Title: SMG7 Nonsense-mediated mRNA decay factor SMG7, Arabidopsis thaliana

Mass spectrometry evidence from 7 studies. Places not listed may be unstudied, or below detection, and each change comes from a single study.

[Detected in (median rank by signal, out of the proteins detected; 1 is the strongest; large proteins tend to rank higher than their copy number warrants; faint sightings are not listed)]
- seedling: #2400 of 5800 (3 studies, 1700 to 4700)
- seed: #3700 of 7800 (1 study)
- whole plant: #6000 of 10000 (1 study)

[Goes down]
- carbon starvation vs control with carbon, in atg5 knockout — Arabidopsis thaliana plants — 2.9-fold (n=4)
- carbon starvation vs control with carbon, in atg7 knockout — Arabidopsis thaliana plants — 3.4-fold (n=4)
- carbon starvation vs control with carbon, in atg8 nine-gene mutant — Arabidopsis thaliana plants — quantified only in atg8 control (n=4)

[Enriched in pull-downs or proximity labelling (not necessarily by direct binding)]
- ERC1-TurboID pull-down vs TurboID alone — streptavidin pull-downs of biotinylated proteins from Arabidopsis thaliana seedlings expressing TurboID — 3.1-fold (n=3)